# Small molecules identified in corn-soy blend plus, a fortified maize and soybean food

Corn-soy blend plus is a precooked flour of maize and soybean, enriched with vitamins and minerals, that is used in food aid to prevent and treat moderate malnutrition. The product was extracted with ethanol and methanol, and the extracts were analysed by reversed-phase liquid chromatography with tandem mass spectrometry in positive ion mode. Compounds were named by matching fragment spectra to reference libraries.

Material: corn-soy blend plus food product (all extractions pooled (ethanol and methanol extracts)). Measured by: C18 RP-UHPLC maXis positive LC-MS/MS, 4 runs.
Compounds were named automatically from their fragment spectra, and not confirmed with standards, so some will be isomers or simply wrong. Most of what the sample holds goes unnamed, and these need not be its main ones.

| metabolite | runs seen in |
| --- | --- |
| Dicoumaroylspermidine | 4/4 |
| Riboflavin | 4/4 |
| Tryptophan | 4/4 |
| Diferuloylputrescine | 3/4 |
| Glu-Tyr | 3/4 |
| Tyrosine | 3/4 |
| Nicotinamide | 2/4 |

Riboflavin and nicotinamide are vitamins usually added to such fortified blends, although cereals and legumes also contain them. Dicoumaroylspermidine and diferuloylputrescine are hydroxycinnamic acid amides of polyamines that are well known from maize kernels and bran.